Title: Spire1 Protein spire homolog 1, Mus musculus

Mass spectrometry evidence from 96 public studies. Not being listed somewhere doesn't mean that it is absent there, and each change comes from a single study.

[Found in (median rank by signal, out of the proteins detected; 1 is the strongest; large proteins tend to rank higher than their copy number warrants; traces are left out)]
thalamus: #2600 of 8800 (1 study)
kidney tubules: #2500 of 6600 (1 study)
cortical neurons: #2300 of 5500 (6 studies, 1200 to 3200)
cerebral cortex: #2600 of 6800 (7 studies, 1800 to 4000)
hippocampal neurons: #2900 of 7300 (2 studies, 2700 to 3200)
mast cells: #2800 of 6600 (1 study)
hippocampus: #2700 of 5800 (17 studies, middle half 2500 to 3100)
cerebellum: #2800 of 6300 (6 studies, 1500 to 3600)
hypothalamus: #2900 of 6300 (5 studies, 2600 to 3200)
midbrain: #2600 of 5100 (1 study)
brain: #3000 of 6300 (22 studies, middle half 2700 to 3200)
cortical neurons (Mus musculus with West Nile virus): #2600 of 4800 (1 study)
neural retina: #2900 of 5300 (1 study)
striatum: #3200 of 6100 (6 studies, 2500 to 3800)
prefrontal cortex: #3200 of 5600 (4 studies, 2100 to 3300)
pluripotent stem cells: #3600 of 7000 (1 study)
retina: #3400 of 5900 (2 studies, 2500 to 4300)
primary neurons: #4600 of 9200 (1 study)
dorsal root ganglion: #4600 of 8800 (2 studies, 3400 to 5700)
pancreatic islets: #4100 of 7200 (2 studies, 2600 to 5700)
spleen: #4500 of 8200 (4 studies, 4100 to 5900)
embryonic fibroblasts: #4800 of 9000 (1 study)
forebrain: #4500 of 7600 (1 study)
glomerulus: #4100 of 6300 (1 study)
liver: #5300 of 11000 (1 study)
kidney: #5100 of 9400 (2 studies, 4900 to 5200)
microglia: #4500 of 7400 (1 study)
glomeruli: #5700 of 9700 (1 study)
spinal cord stem cell cultures: #5200 of 7700 (1 study)

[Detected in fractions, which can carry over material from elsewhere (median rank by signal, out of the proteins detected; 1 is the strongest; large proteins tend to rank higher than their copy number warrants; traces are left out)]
cerebral cortex, synaptoneurosomes: #2200 of 8600 (1 study)

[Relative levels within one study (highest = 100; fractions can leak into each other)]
brain 100, kidney 32, liver 31
brain 100, stomach 33
dorsal root ganglion 100, dorsal spinal cord 89, sciatic nerve 31

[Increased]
mouse Hepa1-6 hepatoma cells; 6-AN/Cys@ZIF-8 (24 h) vs untreated: 1.6x (n=4)

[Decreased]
tibial bone marrow of adult male C57BL/6JCrl mice; adenine-induced chronic kidney disease vs control diet, both vehicle-treated: 1.6x (n=5)
bone marrow-derived macrophages differentiated in vitro with M-CSF from C57BL/6J mice; LPS plus dexamethasone vs LPS alone (24 h): 1.5x (n=4)
kidney of C57BL/6J mice; 4 weeks vs 1 week of age: 3.9x (n=10)
cultured primary mouse mast cells; IgE and IL-33 vs untreated: 1.6x (n=4)
cultured primary mouse mast cells; IL-4 and IL-33 vs untreated: 1.5x (n=4)
cultured primary mouse mast cells; IgE, IL-4 and IL-33 vs untreated: 1.8x (n=4)
sorted male germ cells from mouse testis; early pachytene vs zygotene spermatocytes: 2.2x (n=3)

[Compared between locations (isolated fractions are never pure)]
Mus musculus; kidney vs brain: 4.4x lower (n=2)
Mus musculus; kidney vs brain: 3.1x lower (n=2)
Mus musculus; liver vs brain: 7x lower (n=2)
Mus musculus; liver vs brain: 3.3x lower (n=2)

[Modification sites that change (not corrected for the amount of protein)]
S247 phosphorylation (Q52KF3): cortex of 4-6 week-old mice; TrkC D240A;D242A knock-in vs wild type: 1.4x lower (n=4)
S292 phosphorylation (UID161352): mouse IB10 embryonic stem cells; 1 Gy X-rays vs unirradiated, 5 min after irradiation: 1.6x higher (n=6)
T101 phosphorylation (Q52KF3): cultured hippocampal neurons from mouse embryos (DIV21); high KCl (56 mM, 5 min) vs low KCl (5.6 mM, 5 min): 2.7x higher (n=4)
T351 phosphorylation (Q52KF3): cultured hippocampal neurons from mouse embryos (DIV21); high KCl (56 mM, 5 min) vs low KCl (5.6 mM, 5 min): 1.5x lower (n=4)
T372 phosphorylation (Q52KF3): hippocampus of adult male C57BL/6N mice; pilocarpine-induced status epilepticus vs mock treatment, both 4 h after, diazepam given to both: 1.3x lower (n=4)